# ndx-7 (Putative nudix hydrolase 7) in Caenorhabditis elegans

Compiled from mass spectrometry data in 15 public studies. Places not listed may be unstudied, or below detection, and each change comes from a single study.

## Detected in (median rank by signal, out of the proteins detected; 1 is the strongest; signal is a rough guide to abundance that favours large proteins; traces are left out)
young adult | rank 1800 of 5400 (1 study)
L4 larva | rank 2100 of 6000 (1 study)
dauer larva | rank 1700 of 3100 (1 study)
whole animal | rank 2200 of 5000 (3 studies, 2100 to 3900)
larva | rank 2200 of 3300 (1 study)
whole organism | rank 2700 of 4700 (4 studies, 2500 to 3100)
whole body | rank 3100 of 5200 (6 studies, 2100 to 3400)